Title: Cricetulus griseus I79_020345 – B-cell CLL/lymphoma 7 protein family member C

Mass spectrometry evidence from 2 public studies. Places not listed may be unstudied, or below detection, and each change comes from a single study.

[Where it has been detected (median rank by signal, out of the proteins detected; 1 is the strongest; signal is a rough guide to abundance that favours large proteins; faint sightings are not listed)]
  CHO-K1 cells | no. 1200 of 5500 (1 study)
  CHO-K1GS cells | no. 3000 of 4700 (1 study)

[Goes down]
  non-antibody-producing CHO-K1GS cells grown in shake-flask culture; stationary phase (168 h) vs exponential growth phase (96 h): 1.8-fold (n=4)